Putative diacyglycerol O-acyltransferase Rv3480c (Rv3480c), Mycobacterium tuberculosis [P9WKA7]

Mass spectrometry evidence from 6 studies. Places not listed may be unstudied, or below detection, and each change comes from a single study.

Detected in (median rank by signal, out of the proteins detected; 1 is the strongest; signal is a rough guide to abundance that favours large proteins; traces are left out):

• cultured cells — #1200 of 2300 (6 studies, 700 to 1600)

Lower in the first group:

• Mycobacterium tuberculosis H37Ra cells grown in 7H9 medium with OADC | corramycin (0.125x MIC, 5 d) vs DMSO | 1.6× (n=4)
• cell lysate of Mycobacterium tuberculosis clinical isolate S169 cultures | acid stress pH 4.5 vs pH 6.5 | 2.3× (n=3)